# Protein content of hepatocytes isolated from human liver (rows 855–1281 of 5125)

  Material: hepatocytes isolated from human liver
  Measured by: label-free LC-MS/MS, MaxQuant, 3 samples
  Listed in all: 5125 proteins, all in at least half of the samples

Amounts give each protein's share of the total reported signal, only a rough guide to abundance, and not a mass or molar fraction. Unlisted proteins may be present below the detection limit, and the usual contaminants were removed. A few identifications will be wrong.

Plasminogen (PLG): 130 ppm; Signal peptide peptidase (HM13): 130 ppm; Metal cation symporter ZIP14 (SLC39A14): 130 ppm; Single-stranded DNA-binding protein, mitochondrial (SSBP1): 130 ppm; Poly [ADP-ribose] polymerase 1 (PARP1): 130 ppm; Polymerase delta-interacting protein 2 (POLDIP2): 130 ppm; Mesencephalic astrocyte-derived neurotrophic factor (MANF): 130 ppm; Probable imidazolonepropionase (AMDHD1): 130 ppm; Lanosterol 14-alpha demethylase (CYP51A1): 130 ppm; Protein SCO1 homolog, mitochondrial (SCO1): 130 ppm; Hemoglobin subunit beta (HBB): 130 ppm; Reticulon-3 (RTN3): 130 ppm; F-actin-capping protein subunit beta (CAPZB): 130 ppm; Stromal interaction molecule 1 (STIM1): 130 ppm.
Signal transducer and activator of transcription 3 (STAT3): 130 ppm; T-complex protein 1 subunit epsilon (CCT5): 130 ppm; Ribosomal protein eS27-like (RPS27L): 130 ppm; Eukaryotic translation initiation factor 5A-1 (EIF5A/EIF5AL1/EIF5A2): 130 ppm; 14-3-3 protein gamma (YWHAG): 130 ppm; Splicing factor 3B subunit 3 (SF3B3): 130 ppm; Regulator of microtubule dynamics protein 3 (RMDN3): 130 ppm; E3 ubiquitin/ISG15 ligase TRIM25 (TRIM25): 130 ppm; Solute carrier organic anion transporter family member 1B3 (SLCO1B3): 130 ppm; Serine/arginine-rich splicing factor 1 (SRSF1): 130 ppm; Complement factor B (CFB): 130 ppm; Tetratricopeptide repeat protein 38 (TTC38): 130 ppm; Calumenin (CALU): 130 ppm; Protein TFG (TFG): 130 ppm.
Aldo-keto reductase family 1 member C3 (AKR1C3): 130 ppm; Apolipoprotein C-I (APOC1): 130 ppm; Small ribosomal subunit protein eS21 (RPS21): 130 ppm; Ras GTPase-activating protein-binding protein 1 (G3BP1): 130 ppm; Dynein light chain 1, cytoplasmic (DYNLL1): 130 ppm; Multiple coagulation factor deficiency protein 2 (MCFD2): 130 ppm; Tight junction protein 2 (TJP2): 130 ppm; T-complex protein 1 subunit theta (CCT8): 130 ppm; Complement C5 (C5): 130 ppm; Acyl-coenzyme A synthetase ACSM1, mitochondrial (ACSM1): 130 ppm; Mitochondrial carrier homolog 1 (MTCH1): 130 ppm; Calpain-1 catalytic subunit (CAPN1): 130 ppm; Mitochondrial glutamate carrier 2 (SLC25A18): 130 ppm; Oxaloacetate tautomerase FAHD1, mitochondrial (FAHD1): 130 ppm.
Polyadenylate-binding protein 4 (PABPC4): 120 ppm; Diacylglycerol O-acyltransferase 1 (DGAT1): 120 ppm; Protein SEC13 homolog (SEC13): 120 ppm; Vinculin (VCL): 120 ppm; Complement factor H (CFH): 120 ppm; 5'-AMP-activated protein kinase subunit gamma-1 (PRKAG1): 120 ppm; NADH dehydrogenase [ubiquinone] iron-sulfur protein 7, mitochondrial (NDUFS7): 120 ppm; U1 small nuclear ribonucleoprotein 70 kDa (SNRNP70): 120 ppm; Echinoderm microtubule-associated protein-like 4 (EML4): 120 ppm; Aspartyl aminopeptidase (DNPEP): 120 ppm; Translocon-associated protein subunit gamma (SSR3): 120 ppm; Phosphoinositide 3-kinase adapter protein 1 (PIK3AP1): 120 ppm; Serine/threonine-protein phosphatase PGAM5, mitochondrial (PGAM5): 120 ppm; Transmembrane emp24 domain-containing protein 9 (TMED9): 120 ppm.
Coatomer subunit delta (ARCN1): 120 ppm; 4-hydroxy-2-oxoglutarate aldolase, mitochondrial (HOGA1): 120 ppm; Actin-related protein 2 (ACTR2): 120 ppm; NADH-ubiquinone oxidoreductase chain 1 (MT-ND1): 120 ppm; High mobility group protein B1 (HMGB1): 120 ppm; Methylsterol monooxygenase 1 (MSMO1): 120 ppm; DnaJ homolog subfamily A member 1 (DNAJA1): 120 ppm; Phosphorylase b kinase regulatory subunit alpha, liver isoform (PHKA2): 120 ppm; Signal peptidase complex subunit 3 (SPCS3): 120 ppm; UMP-CMP kinase (CMPK1): 120 ppm; Lamina-associated polypeptide 2, isoforms beta/gamma (TMPO): 120 ppm; Voltage-gated monoatomic cation channel TMEM109 (TMEM109): 120 ppm; Polypeptide N-acetylgalactosaminyltransferase 2 (GALNT2): 120 ppm; Na(+)/H(+) exchange regulatory cofactor NHE-RF3 (PDZK1): 120 ppm.
Xanthine dehydrogenase/oxidase (XDH): 120 ppm; Transmembrane protease serine 6 (TMPRSS6): 120 ppm; Clusterin (CLU): 120 ppm; Proteasome subunit alpha type-4 (PSMA4): 120 ppm; Inter-alpha-trypsin inhibitor heavy chain H2 (ITIH2): 120 ppm; AP-2 complex subunit alpha-1 (AP2A1): 120 ppm; Lysosome-associated membrane glycoprotein 1 (LAMP1): 120 ppm; Etoposide-induced protein 2.4 homolog (EI24): 120 ppm; LRP chaperone MESD (MESD): 120 ppm; NADH dehydrogenase [ubiquinone] 1 alpha subcomplex subunit 5 (NDUFA5): 120 ppm; 5-hydroxymethyl-dUMP N-hydrolase (DNPH1): 120 ppm; Protein transport protein Sec24C (SEC24C): 120 ppm; ATP synthase peripheral stalk subunit F6, mitochondrial (ATP5PF): 110 ppm; Probable ATP-dependent RNA helicase DDX17 (DDX17): 110 ppm.
Monocarboxylate transporter 8 (SLC16A2): 110 ppm; NADH dehydrogenase [ubiquinone] 1 alpha subcomplex subunit 7 (NDUFA7): 110 ppm; Coatomer subunit epsilon (COPE): 110 ppm; Aldo-keto reductase family 1 member C2 (AKR1C2): 110 ppm; Endoribonuclease LACTB2 (LACTB2): 110 ppm; Pterin-4-alpha-carbinolamine dehydratase (PCBD1): 110 ppm; Mitochondrial-processing peptidase subunit alpha (PMPCA): 110 ppm; Src substrate cortactin (CTTN): 110 ppm; Complement component C9 (C9): 110 ppm; Protein sel-1 homolog 1 (SEL1L): 110 ppm; CDK5 regulatory subunit-associated protein 3 (CDK5RAP3): 110 ppm; Proliferation-associated protein 2G4 (PA2G4): 110 ppm; T-complex protein 1 subunit zeta (CCT6A): 110 ppm; ATP synthase F(0) complex subunit a (MT-ATP6): 110 ppm.
Regulator of microtubule dynamics protein 2 (RMDN2): 110 ppm; Bifunctional glutamate/proline--tRNA ligase (EPRS1): 110 ppm; Proteasome subunit beta type-5 (PSMB5): 110 ppm; Protein transport protein Sec61 subunit gamma (SEC61G): 110 ppm; T-complex protein 1 subunit eta (CCT7): 110 ppm; Derlin-1 (DERL1): 110 ppm; Alpha-1B-glycoprotein (A1BG): 110 ppm; OCIA domain-containing protein 1 (OCIAD1): 110 ppm; Mitochondrial-processing peptidase subunit beta (PMPCB): 110 ppm; Pre-mRNA-processing factor 19 (PRPF19): 110 ppm; Acyl-CoA-binding protein (DBI): 110 ppm; RNA-binding motif protein, X chromosome (RBMX): 110 ppm; Tubulin alpha-4A chain (TUBA4A): 110 ppm; Alpha-1,3/1,6-mannosyltransferase ALG2 (ALG2): 110 ppm.
2-methoxy-6-polyprenyl-1,4-benzoquinol methylase, mitochondrial (COQ5): 110 ppm; Golgi integral membrane protein 4 (GOLIM4): 110 ppm; Vesicle-trafficking protein SEC22b (SEC22B): 110 ppm; Dolichyl-phosphate beta-glucosyltransferase (ALG5): 110 ppm; Flotillin-1 (FLOT1): 110 ppm; Transducin beta-like protein 2 (TBL2): 110 ppm; Eukaryotic initiation factor 4A-III (EIF4A3): 110 ppm; Eukaryotic translation initiation factor 3 subunit C (EIF3C/EIF3CL): 110 ppm; Fatty acid CoA ligase Acsl3 (ACSL3): 110 ppm; Translational activator of cytochrome c oxidase 1 (TACO1): 110 ppm; Nucleotide sugar transporter SLC35D1 (SLC35D1): 110 ppm; NADH dehydrogenase [ubiquinone] 1 beta subcomplex subunit 9 (NDUFB9): 110 ppm; Protein canopy homolog 2 (CNPY2): 110 ppm; Large ribosomal subunit protein eL38 (RPL38): 110 ppm.
NADPH:adrenodoxin oxidoreductase, mitochondrial (FDXR): 110 ppm; Dolichol-phosphate mannosyltransferase subunit 3 (DPM3): 110 ppm; 2',3'-cyclic-nucleotide 3'-phosphodiesterase (CNP): 110 ppm; Aminomethyltransferase, mitochondrial (AMT): 110 ppm; Mannose-P-dolichol utilization defect 1 protein (MPDU1): 110 ppm; Mitochondrial chaperone BCS1 (BCS1L): 100 ppm; Ras-related protein Rab-10 (RAB10): 100 ppm; Integrin beta-1 (ITGB1): 100 ppm; Serine/arginine-rich splicing factor 7 (SRSF7): 100 ppm; Protein adenylyltransferase SelO, mitochondrial (SELENOO): 100 ppm; Dolichol-phosphate mannosyltransferase subunit 1 (DPM1): 100 ppm; RNA-binding protein 14 (RBM14): 100 ppm; ATP-dependent RNA helicase DDX3X (DDX3X/DDX3Y): 100 ppm; Cullin-associated NEDD8-dissociated protein 1 (CAND1): 100 ppm.
Protein PRRC1 (PRRC1): 100 ppm; Protein FMC1 homolog (FMC1/LUC7L2): 100 ppm; Stromal cell-derived factor 2-like protein 1 (SDF2L1): 100 ppm; Deaminated glutathione amidase (NIT1): 100 ppm; Complement component 1 Q subcomponent-binding protein, mitochondrial (C1QBP): 100 ppm; Inter-alpha-trypsin inhibitor heavy chain H1 (ITIH1): 100 ppm; Transmembrane 9 superfamily member 3 (TM9SF3): 100 ppm; Carotenoid-cleaving dioxygenase, mitochondrial (BCO2): 100 ppm; SRA stem-loop-interacting RNA-binding protein, mitochondrial (SLIRP): 100 ppm; NADH dehydrogenase [ubiquinone] 1 beta subcomplex subunit 1 (NDUFB1): 100 ppm; UBX domain-containing protein 4 (UBXN4): 100 ppm; Eukaryotic translation initiation factor 3 subunit L (EIF3L): 100 ppm; Protoporphyrinogen oxidase (PPOX): 100 ppm; Beta-2-microglobulin (B2M): 100 ppm.
Fructose-1,6-bisphosphatase isozyme 2 (FBP2): 100 ppm; Guanine nucleotide-exchange factor SEC12 (PREB): 100 ppm; Endoplasmic reticulum aminopeptidase 1 (ERAP1): 100 ppm; Glutathione peroxidase 1 (GPX1): 99 ppm; Basigin (BSG): 99 ppm; Nucleolar protein 58 (NOP58): 99 ppm; NADH dehydrogenase [ubiquinone] iron-sulfur protein 8, mitochondrial (NDUFS8): 99 ppm; Small ribosomal subunit protein eS24 (RPS24): 99 ppm; Presequence protease, mitochondrial (PITRM1): 99 ppm; Transferrin receptor protein 2 (TFR2): 99 ppm; Threonine synthase-like 1 (THNSL1): 98 ppm; NADH dehydrogenase [ubiquinone] 1 alpha subcomplex subunit 8 (NDUFA8): 98 ppm; Glucose-6-phosphatase catalytic subunit 1 (G6PC1): 98 ppm; USP6 N-terminal-like protein (USP6NL): 98 ppm.
Ribosyldihydronicotinamide dehydrogenase [quinone] (NQO2): 98 ppm; Integrin alpha-1 (ITGA1): 98 ppm; Alpha-mannosidase 2 (MAN2A1): 98 ppm; Regulator of nonsense transcripts 1 (UPF1): 98 ppm; Torsin-1A-interacting protein 2 (TOR1AIP2): 97 ppm; GTP-binding nuclear protein Ran (RAN): 97 ppm; Complement C1s subcomponent (C1S): 97 ppm; Nucleolar protein 56 (NOP56): 97 ppm; Pyruvate dehydrogenase E1 component subunit beta, mitochondrial (PDHB): 97 ppm; Ornithine aminotransferase, mitochondrial (OAT): 97 ppm; N(G),N(G)-dimethylarginine dimethylaminohydrolase 1 (DDAH1): 97 ppm; 26S proteasome non-ATPase regulatory subunit 6 (PSMD6): 97 ppm; Interferon-induced transmembrane protein 3 (IFITM3): 96 ppm; L-2-hydroxyglutarate dehydrogenase, mitochondrial (L2HGDH): 96 ppm.
Guanine deaminase (GDA): 96 ppm; 2-oxoglutarate dehydrogenase-like, mitochondrial (OGDHL): 96 ppm; Histone H1.2 (H1-2): 96 ppm; Iron-sulfur cluster assembly factor IBA57, mitochondrial (IBA57): 96 ppm; Protein diaphanous homolog 1 (DIAPH1): 96 ppm; FAS-associated factor 2 (FAF2): 95 ppm; Alpha-2-macroglobulin receptor-associated protein (LRPAP1): 95 ppm; Peptidyl-prolyl cis-trans isomerase D (PPID): 95 ppm; Coagulation factor XII (F12): 95 ppm; Cingulin-like protein 1 (CGNL1): 95 ppm; Threonine--tRNA ligase, mitochondrial (TARS2): 95 ppm; ATP-binding cassette sub-family C member 2 (ABCC2): 94 ppm; Ribose-phosphate pyrophosphokinase 1 (PRPS1): 94 ppm; Mitochondrial coenzyme A transporter SLC25A42 (SLC25A42): 94 ppm.
Proteasome subunit beta type-4 (PSMB4): 93 ppm; Adenylyl cyclase-associated protein 1 (CAP1): 93 ppm; ATP-dependent RNA helicase DDX1 (DDX1): 93 ppm; Heterogeneous nuclear ribonucleoprotein R (HNRNPR): 93 ppm; ATP-dependent clpX-like chaperone, mitochondrial (CLPX): 93 ppm; Eukaryotic translation initiation factor 3 subunit E (EIF3E): 92 ppm; 26S proteasome regulatory subunit 7 (PSMC2): 92 ppm; Methylmalonyl-CoA epimerase, mitochondrial (MCEE): 92 ppm; Thymidine phosphorylase (TYMP): 92 ppm; Phosphorylase b kinase regulatory subunit beta (PHKB): 92 ppm; Tetratricopeptide repeat protein 36 (TTC36): 91 ppm; Ubiquitin carboxyl-terminal hydrolase 9X (USP9X): 91 ppm; Transforming protein RhoA (RHOA): 91 ppm; 26S proteasome non-ATPase regulatory subunit 11 (PSMD11): 91 ppm.
rRNA 2'-O-methyltransferase fibrillarin (FBL): 91 ppm; Endoplasmic reticulum junction formation protein lunapark (LNPK): 91 ppm; LIM domain 7 (LMO7): 90 ppm; Glutamine--tRNA ligase (QARS1): 90 ppm; Unconventional myosin-Ic (MYO1C): 90 ppm; Dimethylaniline monooxygenase [N-oxide-forming] 4 (FMO4): 90 ppm; 2-amino-3-ketobutyrate coenzyme A ligase, mitochondrial (GCAT): 90 ppm; Double-stranded RNA-specific adenosine deaminase (ADAR): 90 ppm; Microtubule actin crosslinking factor 1 (MACF1): 90 ppm; Phosphatidylserine lipase ABHD16A (ABHD16A): 90 ppm; Phosphatidylethanolamine N-methyltransferase (PEMT): 89 ppm; Inactive C-alpha-formylglycine-generating enzyme 2 (SUMF2): 89 ppm; KH domain-containing, RNA-binding, signal transduction-associated protein 1 (KHDRBS1): 89 ppm; 182 kDa tankyrase-1-binding protein (TNKS1BP1): 89 ppm.
Spliceosome RNA helicase DDX39B (DDX39B): 89 ppm; Monoglyceride lipase (MGLL): 89 ppm; Lon protease homolog 2, peroxisomal (LONP2): 89 ppm; Eukaryotic translation initiation factor 3 subunit B (EIF3B): 88 ppm; Bifunctional phosphoribosylaminoimidazole carboxylase/phosphoribosylaminoimidazole succinocarboxamide synthetase (PAICS): 88 ppm; NADH dehydrogenase [ubiquinone] 1 alpha subcomplex subunit 13 (NDUFA13): 88 ppm; Hepatoma-derived growth factor (HDGF): 87 ppm; Small nuclear ribonucleoprotein Sm D2 (SNRPD2): 87 ppm; Arylsulfatase D (ARSD): 87 ppm; Acetyl-coenzyme A synthetase, cytoplasmic (ACSS2): 87 ppm; Synaptic vesicle membrane protein VAT-1 homolog (VAT1): 87 ppm; Actin-related protein 2/3 complex subunit 4 (ARPC4): 87 ppm; Threonine--tRNA ligase 1, cytoplasmic (TARS1): 87 ppm; Septin-9 (SEPTIN9): 87 ppm.
Isocitrate dehydrogenase [NAD] subunit alpha, mitochondrial (IDH3A): 87 ppm; Acyl-coenzyme A thioesterase 9, mitochondrial (ACOT9): 87 ppm; Ras-related protein Rab-18 (RAB18): 87 ppm; 3-keto-steroid reductase/17-beta-hydroxysteroid dehydrogenase 7 (HSD17B7): 86 ppm; Far upstream element-binding protein 2 (KHSRP): 86 ppm; Delta(14)-sterol reductase TM7SF2 (TM7SF2): 86 ppm; GDP-fucose protein O-fucosyltransferase 1 (POFUT1): 86 ppm; Adenosine 5'-monophosphoramidase HINT2 (HINT2): 86 ppm; Scavenger receptor class B member 1 (SCARB1): 86 ppm; Solute carrier organic anion transporter family member 2B1 (SLCO2B1): 86 ppm; ATP synthase F(0) complex subunit k, mitochondrial (ATP5MK): 86 ppm; Clathrin light chain B (CLTB): 86 ppm; Probable ATP-dependent RNA helicase DDX5 (DDX5): 86 ppm; Afadin (AFDN): 85 ppm.
Sphingosine-1-phosphate lyase 1 (SGPL1): 85 ppm; Sideroflexin-2 (SFXN2): 85 ppm; Medium-chain acyl-CoA ligase ACSF2, mitochondrial (ACSF2): 85 ppm; Growth hormone-inducible transmembrane protein (GHITM): 85 ppm; Mitochondrial import inner membrane translocase subunit TIM44 (TIMM44): 85 ppm; Unconventional myosin-VI (MYO6): 85 ppm; Beta-1-syntrophin (SNTB1): 85 ppm; Ubiquinone biosynthesis protein COQ9, mitochondrial (COQ9): 85 ppm; Beta-galactosidase (GLB1): 85 ppm; Glycine N-acyltransferase-like protein 1 (GLYATL1): 84 ppm; ER membrane protein complex subunit 1 (EMC1): 84 ppm; General transcription factor II-I (GTF2I): 84 ppm; NADH dehydrogenase [ubiquinone] flavoprotein 2, mitochondrial (NDUFV2): 84 ppm; ADP-ribosylation factor-like protein 8B (ARL8B): 84 ppm.
Glutamate--cysteine ligase catalytic subunit (GCLC): 84 ppm; Proteasome adapter and scaffold protein ECM29 (ECPAS): 84 ppm; Sec1 family domain-containing protein 1 (SCFD1): 83 ppm; Dysferlin (DYSF): 83 ppm; Retinol dehydrogenase 14 (RDH14): 83 ppm; Large ribosomal subunit protein eL43 (RPL37A): 83 ppm; Tissue alpha-L-fucosidase (FUCA1): 83 ppm; Vitamin D-binding protein (GC): 83 ppm; Small nuclear ribonucleoprotein Sm D1 (SNRPD1): 83 ppm; Methylmalonic aciduria type A protein, mitochondrial (MMAA): 83 ppm; DnaJ homolog subfamily A member 3, mitochondrial (DNAJA3): 82 ppm; Heterogeneous nuclear ribonucleoprotein H3 (HNRNPH3): 82 ppm; Glycolipid transfer protein domain-containing protein 2 (GLTPD2): 82 ppm; ELAV-like protein 1 (ELAVL1): 82 ppm.
Ras GTPase-activating-like protein IQGAP1 (IQGAP1): 82 ppm; UDP-glucuronosyltransferase 2A3 (UGT2A3): 82 ppm; eIF5-mimic protein 2 (BZW1): 82 ppm; Calcium load-activated calcium channel (TMCO1): 82 ppm; Heme-binding protein 1 (HEBP1): 82 ppm; Dipeptidyl peptidase 4 (DPP4): 82 ppm; Bifunctional coenzyme A synthase (COASY): 81 ppm; Aflatoxin B1 aldehyde reductase member 2 (AKR7A2): 81 ppm; Microtubule-associated protein 4 (MAP4): 81 ppm; Fructose-bisphosphate aldolase A (ALDOA): 81 ppm; Histamine N-methyltransferase (HNMT): 81 ppm; Short-chain dehydrogenase/reductase 3 (DHRS3): 81 ppm; Alanine--tRNA ligase, cytoplasmic (AARS1): 80 ppm; Vacuolar protein sorting-associated protein 35 (VPS35): 80 ppm.
Aldehyde dehydrogenase family 16 member A1 (ALDH16A1): 80 ppm; Protein mono-ADP-ribosyltransferase PARP9 (PARP9): 80 ppm; Beta-2-glycoprotein 1 (APOH): 80 ppm; Alpha-1,3-mannosyl-glycoprotein 2-beta-N-acetylglucosaminyltransferase (MGAT1): 80 ppm; UDP-N-acetylglucosamine--dolichyl-phosphate N-acetylglucosaminephosphotransferase (DPAGT1): 80 ppm; Zinc-alpha-2-glycoprotein (AZGP1): 80 ppm; Peroxisomal membrane protein 11B (PEX11B): 80 ppm; Cytochrome c oxidase subunit 6A1, mitochondrial (COX6A1): 79 ppm; Nucleoprotein TPR (TPR): 79 ppm; Proteasome subunit beta type-3 (PSMB3): 79 ppm; AP-2 complex subunit alpha-2 (AP2A2): 79 ppm; Fructose-bisphosphate aldolase C (ALDOC): 78 ppm; DnaJ homolog subfamily C member 25 (DNAJC25): 78 ppm; Heterogeneous nuclear ribonucleoprotein U-like protein 2 (HNRNPUL2): 78 ppm.
26S proteasome non-ATPase regulatory subunit 13 (PSMD13): 78 ppm; Beta-hexosaminidase subunit beta (HEXB): 78 ppm; Hsc70-interacting protein (ST13/ST13P5/ST13P4): 78 ppm; Inorganic pyrophosphatase (PPA1): 78 ppm; NADH dehydrogenase [ubiquinone] 1 subunit C2 (NDUFC2/NDUFC2-KCTD14): 78 ppm; Metaxin-1 (MTX1): 77 ppm; Sialic acid-binding Ig-like lectin 16 (SIGLEC16/SIGLEC11): 77 ppm, detected in 2 of 3; ATP-dependent Clp protease proteolytic subunit, mitochondrial (CLPP): 77 ppm; Splicing factor 3B subunit 2 (SF3B2): 77 ppm; Lipase maturation factor 2 (LMF2): 77 ppm; Guanine nucleotide-binding protein G(I)/G(S)/G(T) subunit beta-2 (GNB2): 76 ppm; Small COPII coat GTPase SAR1A (SAR1A): 76 ppm; DnaJ homolog subfamily C member 11 (DNAJC11): 76 ppm; Malonate--CoA ligase ACSF3, mitochondrial (ACSF3): 76 ppm.
NADH dehydrogenase [ubiquinone] 1 beta subcomplex subunit 5, mitochondrial (NDUFB5): 76 ppm; Proteasome subunit beta type-1 (PSMB1): 76 ppm; Mannosyl-oligosaccharide 1,2-alpha-mannosidase IA (MAN1A1): 76 ppm; 6-phosphogluconolactonase (PGLS): 76 ppm; Adenosine kinase (ADK): 76 ppm; LIM and SH3 domain protein 1 (LASP1): 75 ppm; NADH dehydrogenase [ubiquinone] iron-sulfur protein 4, mitochondrial (NDUFS4): 75 ppm; 5-formyltetrahydrofolate cyclo-ligase (MTHFS): 75 ppm; Glycogenin-2 (GYG2): 75 ppm; Plastin-3 (PLS3): 75 ppm; Histidine ammonia-lyase (HAL): 74 ppm; Oligosaccharyltransferase complex subunit OSTC (OSTC): 74 ppm; Lysosomal acid phosphatase (ACP2): 74 ppm; H/ACA ribonucleoprotein complex subunit DKC1 (DKC1): 74 ppm.
Serine/threonine-protein phosphatase PP1-alpha catalytic subunit (PPP1CA): 74 ppm; Cytochrome P450 2C19 (CYP2C19): 74 ppm; NADH dehydrogenase [ubiquinone] 1 beta subcomplex subunit 11, mitochondrial (NDUFB11): 74 ppm; Proteasome subunit beta type-2 (PSMB2): 74 ppm; DNA polymerase subunit gamma-1 (POLG): 74 ppm; Golgin subfamily B member 1 (GOLGB1): 74 ppm; 1-acyl-sn-glycerol-3-phosphate acyltransferase gamma (AGPAT3): 73 ppm; Rho GDP-dissociation inhibitor 1 (ARHGDIA): 73 ppm; 26S proteasome regulatory subunit 8 (PSMC5): 73 ppm; Long-chain specific acyl-CoA dehydrogenase, mitochondrial (ACADL): 73 ppm; Translocator protein (TSPO): 73 ppm; Thioredoxin-related transmembrane protein 1 (TMX1): 72 ppm; Glycine cleavage system H protein, mitochondrial (GCSH): 72 ppm; Adrenodoxin, mitochondrial (FDX1): 72 ppm.
Serpin H1 (SERPINH1): 72 ppm; Acylamino-acid-releasing enzyme (APEH): 72 ppm; Alpha-1-acid glycoprotein 2 (ORM2): 72 ppm; Glutathione reductase, mitochondrial (GSR): 72 ppm; 5'-AMP-activated protein kinase catalytic subunit alpha-1 (PRKAA1): 72 ppm; N-acylethanolamine-hydrolyzing acid amidase (NAAA): 71 ppm; Tripeptidyl-peptidase 2 (TPP2): 71 ppm; Serine/arginine-rich splicing factor 3 (SRSF3): 71 ppm; Aminopeptidase B (RNPEP): 71 ppm; DNA repair nuclease/redox regulator APEX1 (APEX1): 71 ppm; Glutaminase liver isoform, mitochondrial (GLS2): 71 ppm; Cytochrome c oxidase subunit 7B, mitochondrial (COX7B): 70 ppm; Acetyl-CoA carboxylase 1 (ACACA): 70 ppm; Cation-independent mannose-6-phosphate receptor (IGF2R): 70 ppm.
Acyl carrier protein, mitochondrial (NDUFAB1): 70 ppm; 14-3-3 protein beta/alpha (YWHAB): 70 ppm; Collagen alpha-3(VI) chain (COL6A3): 70 ppm; Sodium-coupled neutral amino acid transporter 3 (SLC38A3): 70 ppm; N-acylneuraminate cytidylyltransferase (CMAS): 70 ppm; UDP-glucose 4-epimerase (GALE): 69 ppm; Clathrin interactor 1 (CLINT1): 69 ppm; Immunoglobulin heavy constant gamma 1 (IGHG1): 69 ppm; Tight junction protein 1 (TJP1): 69 ppm; Serine/threonine-protein phosphatase 2A 65 kDa regulatory subunit A alpha isoform (PPP2R1A): 69 ppm; ATP-binding cassette sub-family C member 3 (ABCC3): 69 ppm; Small nuclear ribonucleoprotein Sm D3 (SNRPD3): 69 ppm; Reticulophagy regulator 3 (RETREG3): 69 ppm; Atypical kinase COQ8A, mitochondrial (COQ8A): 68 ppm.
Ribosomal protein eL42-like (RPL36AL/RPL36A): 68 ppm; ADP-ribosylation factor-like protein 1 (ARL1): 68 ppm; Cell division control protein 42 homolog (CDC42): 68 ppm; Torsin-1A-interacting protein 1 (TOR1AIP1): 68 ppm; Glutamine--fructose-6-phosphate aminotransferase [isomerizing] 1 (GFPT1): 68 ppm; Fibronectin type-III domain-containing protein 3A (FNDC3A): 68 ppm; Clathrin light chain A (CLTA): 67 ppm; Zinc transporter 7 (SLC30A7): 67 ppm; Ribosomal L1 domain-containing protein 1 (RSL1D1): 67 ppm; Bcl-2-like protein 13 (BCL2L13): 67 ppm; Heterogeneous nuclear ribonucleoprotein A/B (HNRNPAB): 67 ppm; Exocyst complex component 3-like protein 4 (EXOC3L4): 67 ppm; Poly(rC)-binding protein 2 (PCBP2): 67 ppm; Xaa-Pro aminopeptidase 3 (XPNPEP3): 67 ppm.
CAAX prenyl protease 1 homolog (ZMPSTE24): 67 ppm; Leukotriene A-4 hydrolase (LTA4H): 67 ppm; V-type proton ATPase 16 kDa proteolipid subunit c (ATP6V0C): 67 ppm; E3 ubiquitin-protein ligase UBR4 (UBR4): 66 ppm; N-acetylglutamate synthase, mitochondrial (NAGS): 66 ppm; RNA-splicing ligase RtcB homolog (RTCB): 66 ppm; Endoplasmic reticulum-Golgi intermediate compartment protein 3 (ERGIC3): 66 ppm; Cytochrome c oxidase subunit 3 (MT-CO3): 66 ppm; Serine/arginine-rich splicing factor 2 (SRSF2): 66 ppm; Mitochondrial import inner membrane translocase subunit TIM50 (TIMM50): 66 ppm; ATP synthase F(0) complex subunit C2, mitochondrial (ATP5MC2/ATP5MC1/ATP5MC3): 66 ppm; Splicing factor U2AF 65 kDa subunit (U2AF2): 66 ppm; Transmembrane protein 214 (TMEM214): 65 ppm; Complement C1r subcomponent (C1R): 65 ppm.
Pyridoxal-dependent decarboxylase domain-containing protein 1 (PDXDC1): 65 ppm; Protein transport protein Sec24D (SEC24D): 65 ppm; Small nuclear ribonucleoprotein-associated proteins B and B' (SNRPB/SNRPN): 65 ppm; Aspartate--tRNA ligase, mitochondrial (DARS2): 65 ppm; Importin subunit alpha-5 (KPNA1): 65 ppm; Calpain small subunit 1 (CAPNS1): 65 ppm; Gap junction beta-1 protein (GJB1): 65 ppm; Mitochondrial inner membrane protein OXA1L (OXA1L): 65 ppm; Haloacid dehalogenase-like hydrolase domain-containing 5 (HDHD5): 65 ppm; Lysophospholipase-like protein 1 (LYPLAL1): 65 ppm; Glyoxalase domain-containing protein 4 (GLOD4): 65 ppm; Palmitoyl-protein thioesterase 1 (PPT1): 64 ppm; Proteasome subunit alpha type-5 (PSMA5): 64 ppm; Nuclear factor 1 C-type (NFIC): 64 ppm.
Septin-2 (SEPTIN2): 64 ppm; 1-acyl-sn-glycerol-3-phosphate acyltransferase beta (AGPAT2): 64 ppm; m-AAA protease-interacting protein 1, mitochondrial (MAIP1): 64 ppm; DnaJ homolog subfamily A member 2 (DNAJA2): 64 ppm; 26S proteasome regulatory subunit 6B (PSMC4): 64 ppm; Plastin-2 (LCP1): 64 ppm; Ras-related protein Rab-27A (RAB27A): 64 ppm.